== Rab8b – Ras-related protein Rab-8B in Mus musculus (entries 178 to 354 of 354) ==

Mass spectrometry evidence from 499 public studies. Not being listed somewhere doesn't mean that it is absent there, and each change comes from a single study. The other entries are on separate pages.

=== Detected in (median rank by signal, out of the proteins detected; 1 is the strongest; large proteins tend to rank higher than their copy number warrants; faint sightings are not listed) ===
cortico-hippocampal neurons | rank 2400 of 3800 (1 study)
MII oocytes | rank 2800 of 5200 (2 studies, 2700 to 2800)
preCFU-E bone marrow progenitors | rank 2600 of 4400 (1 study)
B16-F10 cells | rank 3400 of 7400 (1 study)
small intestine | rank 3300 of 6900 (1 study)
Neuro-2a cells | rank 3400 of 7200 (2 studies, 2000 to 4800)
primary myoblasts | rank 2600 of 4100 (1 study)
heart | rank 2800 of 4900 (10 studies, middle half 2500 to 3100)
cortical neurons | rank 3100 of 5800 (6 studies, 2300 to 3300)
cortical neurons (Mus musculus with West Nile virus) | rank 2800 of 4800 (1 study)
right ventricle | rank 2900 of 4900 (1 study)
heart left ventricle | rank 2900 of 5100 (2 studies, 2400 to 3500)
late 2-cell embryo | rank 3000 of 5200 (2 studies, 2400 to 3600)
embryonic stem cells | rank 3300 of 6400 (5 studies, 460 to 5700)
hippocampal neurons | rank 3600 of 7300 (2 studies, 3400 to 3700)
NSC-34 cells | rank 3400 of 6300 (1 study)
lineage-negative bone marrow cells | rank 2700 of 4000 (1 study)
ML-1 cells | rank 3500 of 7000 (1 study)
induced regulatory T cells | rank 2600 of 3800 (1 study)
prefrontal cortex | rank 3200 of 5600 (4 studies, 2400 to 3500)
mini-oocytes | rank 3400 of 6000 (1 study)
lung tumor | rank 3000 of 5000 (2 studies, 3000 to 3100)
cardiac outflow tract | rank 3400 of 6200 (1 study)
liver | rank 3400 of 5900 (29 studies, middle half 2400 to 4100)
head | rank 3300 of 5800 (1 study)
skeletal muscle | rank 3600 of 6500 (3 studies, 2200 to 4200)
mammary xenograft tumor (Homo sapiens with Mus musculus) | rank 4100 of 8100 (1 study)
LLC cells | rank 3300 of 5500 (1 study)
spermatogonia | rank 3900 of 7300 (1 study)
spermatocytes | rank 3800 of 7000 (1 study)
left ventricle | rank 3300 of 5200 (2 studies, 3000 to 3600)
pancreas | rank 4000 of 7400 (2 studies, 3800 to 4200)
embryo | rank 3400 of 5400 (2 studies, 2900 to 3900)
skin fibroblasts | rank 3400 of 5400 (1 study)
pancreatic islets | rank 4000 of 7200 (4 studies, 1600 to 5100)
colon epithelial cells | rank 3700 of 5800 (2 studies, 3100 to 4400)
left atrium | rank 3700 of 5500 (1 study)
B16 cells | rank 3800 of 5600 (1 study)
glomeruli | rank 5000 of 9700 (1 study)
ovary | rank 4300 of 6900 (2 studies, 3300 to 5300)
lung fibroblasts | rank 4400 of 7100 (1 study)
gonadal adipose tissue | rank 4300 of 6400 (1 study)
proximal colon | rank 4100 of 5900 (1 study)
ileum | rank 4200 of 6100 (1 study)
embryo head | rank 4700 of 7400 (1 study)
Hepa 1-6 cells | rank 4900 of 7800 (1 study)

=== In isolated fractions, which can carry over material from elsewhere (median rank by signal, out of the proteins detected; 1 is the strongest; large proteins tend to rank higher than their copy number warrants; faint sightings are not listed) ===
bone marrow-derived dendritic cells, phagosomes | rank 65 of 2300 (1 study)
B16-F10 cells, extracellular vesicles | rank 69 of 1300 (1 study)
T-cell blasts, exosomes | rank 140 of 3100 (1 study)
bone marrow-derived macrophages, phagosomes | rank 130 of 2100 (1 study)
striatum, synaptosomes | rank 260 of 7800 (1 study)
cultured cancer cell lines, extracellular vesicles | rank 130 of 1400 (1 study)
K7M2 cells, extracellular vesicles | rank 100 of 700 (1 study)
cytotoxic T cells, extracellular vesicles | rank 150 of 1500 (1 study)
T-cell blasts, T-cell immunological synaptosomes | rank 240 of 3300 (1 study)
67NR cells, extracellular vesicles | rank 110 of 510 (1 study)
RAW264.7 cells, phagosomes | rank 290 of 2800 (1 study)
brain microvessels, microvascular fragments | rank 560 of 9100 (1 study)
cerebral cortex, synaptic fraction | rank 270 of 1700 (1 study)
bone marrow, membranes | rank 690 of 8500 (1 study)
splenic dendritic cells, plasma membrane | rank 280 of 1400 (1 study)
brain, myelin | rank 240 of 1000 (1 study)
brain and spinal cord, myelin | rank 520 of 4400 (1 study)
induced regulatory T cells, cell surface | rank 390 of 2400 (1 study)
dermal microvascular endothelial cells, extracellular vesicles | rank 480 of 3300 (1 study)
hippocampus, synaptosomes | rank 840 of 8100 (1 study)
small intestinal epithelial cells, membranes | rank 780 of 6400 (1 study)
cerebral cortex, synaptosomes | rank 1000 of 8100 (1 study)
hepatic stellate cells, membranes | rank 740 of 3900 (1 study)
hippocampus, synaptic membranes | rank 650 of 2900 (1 study)
MH-S cells, extracellular vesicles | rank 790 of 4300 (1 study)
hippocampus, cytosol | rank 1100 of 7800 (1 study)
cerebral cortex, cytosol | rank 1300 of 8200 (1 study)
lung, extracellular vesicles | rank 760 of 2600 (1 study)
bone marrow neutrophils, neutrophil extracellular traps | rank 1100 of 4600 (1 study)
prefrontal cortex, synaptic membranes | rank 860 of 3100 (1 study)
brain, extracellular vesicles | rank 970 of 3700 (1 study)
bone marrow neutrophils, neutrophil extracellular traps (Mus musculus with SFTS virus) | rank 1100 of 4200 (1 study)
pluripotent stem cells, chromatin | rank 1300 of 5600 (1 study)
brain endothelial cells, extracellular vesicles | rank 1300 of 4900 (1 study)
mesothelial cells, membranes | rank 1600 of 6000 (1 study)
C2C12 cells, cytoplasm | rank 1900 of 6900 (1 study)

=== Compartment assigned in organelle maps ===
plasma membrane | cortical neurons

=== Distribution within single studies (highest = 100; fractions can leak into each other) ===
brain 100, kidney 45, liver 35
lung 100, spleen 80, kidney 55, thymus 25
late 1-cell embryo 100, late 2-cell embryo 98, MII oocytes 75, 4-cell embryo 74, down to blastocyst 20
cultured microglia 100, microglia 38, BV-2 cells 24
brain 100, kidney 41, liver 30
sciatic nerve 100, dorsal root ganglion 46, paw skin 44, dorsal spinal cord 42
fractions of neural stem cells: whole 100, nucleus 83, cytosol 49
posterior presomitic mesoderm 100, anterior presomitic mesoderm 69, somites 41
hippocampus 100, striatum 80, septum 76, frontal cortex 71, down to cerebellum 50
fractions of 4T1 cells: small extracellular vesicles 100, large extracellular vesicles 38, 2800 g pellet 28, blebbisomes 20, down to motile vesicles 17

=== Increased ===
aorta arch of adult male Ldlr-/- mice | high-fat diet vs normal chow diet | 2.9-fold (n=5)
aorta segments of adult male Apoe-/- mice | angiotensin II infusion vs saline | 1.5-fold (n=48)
primary B cells from mouse lymph nodes, activated in culture | LPS + IL-4 stimulation vs naive | 6-fold (n=3)
primary B cells from mouse lymph nodes | activated vs naive | 3.2-fold (n=3)
B cells purified from lymph nodes of adult C57BL/6 mice | anti-CD40 (40 h) vs naive | 2.1-fold (n=3)
B cells purified from lymph nodes of adult C57BL/6 mice | anti-CD40 + IL-4 (40 h) vs naive | 3.5-fold (n=3)
B cells purified from lymph nodes of adult C57BL/6 mice | anti-IgM (40 h) vs naive | 2.6-fold (n=3)
B cells purified from lymph nodes of adult C57BL/6 mice | anti-IgM + anti-CD40 (40 h) vs naive | 2.4-fold (n=3); this study has 2 more such comparisons
mouse Ba/F3 cells expressing FLT3-ITD with the insertion in the juxtamembrane domain | quizartinib (24 h) vs untreated | 1.6-fold (n=4)
single pre-implantation mouse embryos | mTOR inhibitor (5 days) vs normal E4.5 | 1.7-fold (n=4)
brain of C57BL/6J mice | 4 weeks vs 1 week of age | 1.5-fold (n=9)
crude synaptic vesicle fraction from brains of mice | 3 months vs 1 month old, wild type | 1.4-fold (n=3)
interscapular brown adipose tissue of mice | high-fat diet vs normal chow diet | 1.4-fold (n=4)
CD8+ T cells from wild-type mice | CD3/CD28 stimulation for 48 h vs not stimulated, Foxk1 knockout | 2.1-fold (n=4)
distal colon of mice | treated vs untreated | 2.5-fold (n=8)
mouse embryonic fibroblasts and early iPSC colonies during reprogramming with Yamanaka factors | CYLD-deficient vs wild-type, day 3 of reprogramming | 2.8-fold (n=3)
mouse embryonic fibroblasts and early iPSC colonies during reprogramming with Yamanaka factors | CYLD-deficient vs wild-type, day 4 of reprogramming | 2.1-fold (n=3)
immortalized mouse embryonic fibroblasts | Clpp knockout vs control, both with non-targeting siRNA | 1.9-fold (n=3)
immortalized mouse embryonic fibroblasts | Clpp knockout plus Lonp1 knockdown vs control | 1.6-fold (n=3)
epididymal visceral white adipose tissue of mice | 8 weeks high-fat diet vs 8 weeks regular chow | 2.6-fold (n=5)
epididymal visceral white adipose tissue of mice | 4 weeks high-fat diet then 4 weeks chow vs 8 weeks regular chow | 2.3-fold (n=5)
mouse embryonic stem cell-derived gastruloids | 120 h vs 0 h | 2-fold (n=3)
mouse embryonic stem cell-derived gastruloids | 96 h vs 0 h | 2.4-fold (n=3)
NP-40 soluble fraction of left ventricles of 14-17 week old mice | Rbm20 P635L knock-in vs wild type | 1.5-fold (n=6)
neutrophils differentiated from mouse Hoxb8 cells for 4 days vs mouse Hoxb8 cell-derived progenitors, before differentiation | day 4 neutrophils vs day 0 progenitors, control cells | 6.2-fold (n=3)
immortalized bone-marrow-derived macrophages from mice | Pam3CSK4 (100 ng/mL, 6 h) vs untreated | 1.6-fold (n=3)
immortalized bone-marrow-derived macrophages from mice | transfected Kdo2-lipid A (1 ng/mL, 24 h) vs untreated | 1.8-fold (n=3)
immortalized bone-marrow-derived macrophages from mice | Pam3CSK4 priming then transfected lipid IVa vs untreated | 1.7-fold (n=3)
cultured mouse keratinocytes co-cultured with dermal fibroblasts | Foxn1 overexpression vs GFP control, both in normoxia | 2.7-fold
cultured mouse keratinocytes co-cultured with dermal fibroblasts | Foxn1 overexpression vs GFP control, both in hypoxia | 3-fold
kidney of adult mice | unilateral ureteral obstruction vs sham operation | quantified only in UUO (n=5)
kidney of mice with hepatocyte-specific Uox deletion and control mice | liver-specific Uox knockout vs control | 1.6-fold (n=6)
liver of mice | advanced NASH (fibrotic) vs normal | 2-fold (n=8)
liver of adult male mice | fast food-mimicking diet vs low-fat diet, both at 22 °C for 24 weeks | 2-fold (n=6)
oocyte-like cells (mini-oocytes) induced in culture from mouse embryonic stem cells vs fully grown oocytes collected from ovaries of mice | 4F mini-oocytes (day 21) vs in vivo fully grown oocytes | 2.3-fold (n=3)
naive CD4+ T cells purified from spleens of mice | 24 h activation with anti-CD3/CD28 vs resting, young mice | 2.9-fold (n=3)
pancreas of mice | cerulein-induced acute pancreatitis vs sham | 1.8-fold (n=6)
right ventricle of mice | Pkp2 conditional knockout vs control | 1.5-fold (n=5)
back skin of adult mice | imiquimod with vehicle gel vs vehicle gel only | 1.7-fold (n=6)
flow-sorted splenic CD4+ T cells from Plasmodium chabaudi-infected mice at day 6 of infection | activated (CD11a-positive) vs control (CD11a-negative) CD4+ T cells, in wild-type mice | 2.2-fold (n=3)
flow-sorted splenic CD4+ T cells from Plasmodium chabaudi-infected mice at day 6 of infection | activated (CD11a-positive) vs control (CD11a-negative) CD4+ T cells, in P2rx7 knockout mice | 2.1-fold (n=3)
testis of 11-month-old male mice | human aromatase overexpression (AROM+) vs wild type | 2.1-fold (n=3)
visceral white adipose tissue of adult male C57BL/6 mice | high-fat diet vs control diet | 1.7-fold (n=6)

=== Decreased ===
single pre-implantation mouse embryos | FOXO inhibitor vs none, both with L-carnitine under mTOR inhibitor for 5 days | 1.7-fold (n=5)
mouse embryonic fibroblasts and early iPSC colonies during reprogramming with Yamanaka factors | day 3 vs day 0 of reprogramming, CYLD-deficient | 1.9-fold (n=3)
immortalized mouse macrophages (wild type) | LPS (6 h) vs untreated | 1.5-fold (n=3)
immortalized mouse macrophages with CRISPR MARCKS knockout | LPS (6 h) vs untreated, in MARCKS knockout cells | 1.5-fold (n=3)
immortalized mouse macrophages with CRISPR MARCKS knockout | LPS (24 h) vs untreated, in MARCKS knockout cells | 1.5-fold (n=3)
inguinal white adipose tissue of adult male C57BL/6J mice | high-fat diet-induced obesity vs chow-fed control | 1.5-fold (n=5)
liver of C57BL/6J mice | 4 weeks vs 1 week of age | 2-fold (n=10)
liver of female Lal-/- (lysosomal acid lipase-deficient) mice | lanifibranor (30 mg/kg, 21 days) vs vehicle | 2.4-fold (n=4)
mouse NIH-3T3 fibroblasts | valinomycin vs vehicle | quantified only in DMSO control (n=3)
oocytes isolated from mouse ovaries | postnatal day 5 vs day 2 | 1.8-fold (n=6)
sorted male germ cells from mouse testis | round spermatids vs late diplotene spermatocytes | 1.7-fold (n=3)

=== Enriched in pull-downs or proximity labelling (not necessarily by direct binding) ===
streptavidin pull-downs of biotinylated proteins from isolated cortical blood vessels of adult mice with astrocyte-specific AAV expression | astrocyte TurboID endfoot pull-down vs tdTomato control pull-down, both LPS-injected | quantified only in TurboID LPS (n=3)
Strep-Tactin pull-downs from short-term expanded primary CD4+ T cells of mice | CD5-OST pull-down vs wild-type control pull-down, not stimulated | 2.2-fold (n=3)
Strep-Tactin pull-downs from short-term expanded primary CD4+ T cells of mice | CD5-OST pull-down vs wild-type control pull-down, anti-CD3 and anti-CD4 stimulation for 30 s | 2.7-fold (n=3)
Strep-Tactin pull-downs from short-term expanded primary CD4+ T cells of mice | CD5-OST pull-down vs wild-type control pull-down, anti-CD3 and anti-CD4 stimulation for 120 s | 2.3-fold (n=3)

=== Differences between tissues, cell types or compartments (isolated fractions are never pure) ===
extracellular vesicles from mouse 4T1 breast cancer cells | MoVes vs small EVs | 5.2-fold lower (n=3)
extracellular vesicles from mouse 4T1 breast cancer cells | MoVes vs large EVs | 2.6-fold lower (n=3)
Mus musculus | brain capillary fraction vs whole brain lysate | 1.9-fold lower (n=4)
Mus musculus synaptic membranes | cerebellum vs hippocampus, males | 1.6-fold lower (n=4)
Mus musculus | GFP-positive interneurons vs GFP-negative cells, both sham | 2-fold lower (n=6)
Mus musculus | kidney vs brain | 2.2-fold lower (n=2)
Mus musculus | kidney vs brain | 2.5-fold lower (n=2)
Mus musculus nuclear extract | kidney vs liver, ZT10 | 3.1-fold higher (n=3)
Mus musculus | abscess vs cortex, 4 days post infection | 3.6-fold higher (n=3)
Mus musculus | liver vs brain | 2.9-fold lower (n=2)
Mus musculus | liver vs brain | 3.4-fold lower (n=2)
Mus musculus membranes | lung vs liver | 30-fold higher (n=3)
Mus musculus nuclear extract | lung vs liver, ZT7 | 14-fold higher (n=3)
Mus musculus nuclear extract | lung vs liver, ZT10 | 8.6-fold higher (n=3)
mouse neural stem cells | nucleus vs cytosol | 1.6-fold higher (n=4)
Mus musculus | pDC vs cDC2 | 1.6-fold lower (n=4)
Mus musculus T-cell blasts | TIS vs parental cell lysate | 27-fold higher (n=3)
Mus musculus T-cell blasts | exosomes vs parental cell lysate | 65-fold higher (n=3)
Mus musculus T-cell blasts | TIS vs parental cell lysate | 49-fold higher (n=3)
Mus musculus T-cell blasts | exosomes vs parental cell lysate | 19-fold higher (n=3)
soleus muscle of mice, dissected into parts | tendon vs muscle-tendon junction | 3.9-fold higher (n=4)
Mus musculus | thymus vs spleen | 3.6-fold lower (n=3)

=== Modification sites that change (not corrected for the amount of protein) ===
S111 phosphorylation (P61028): mouse Ba/F3 pro-B cells expressing JAK2 V617F | Ybx1 shRNA knockdown vs non-targeting shRNA | 1.8-fold higher (n=4)
S182 phosphorylation (P61028): mouse Ba/F3 pro-B cells expressing JAK2 | JAK2 V617F vs wild-type JAK2, both untreated | quantified only in V617F untreated (n=4)
S182 phosphorylation (P61028): mouse Ba/F3 pro-B cells expressing JAK2 V617F | Ybx1 shRNA knockdown vs non-targeting shRNA | quantified only in shNT control (n=4)
S183 phosphorylation (P61028): ULK1/ULK2 double knockout mouse embryonic fibroblasts | human ULK1 re-expression vs vector control, both starved in HBSS | 4.1-fold higher (n=5)